# CDK16, cyclin-dependent kinase 16, Sus scrofa

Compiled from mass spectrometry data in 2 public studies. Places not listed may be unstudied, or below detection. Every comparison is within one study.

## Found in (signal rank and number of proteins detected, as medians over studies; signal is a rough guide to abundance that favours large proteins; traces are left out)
left ventricle — #2600 of 5000 (1 study)
right ventricle — #2700 of 5000 (1 study)
left atrium — #3000 of 5200 (1 study)
right atrium — #3200 of 5200 (1 study)
pancreatic ductal organoids — #4700 of 8300 (1 study)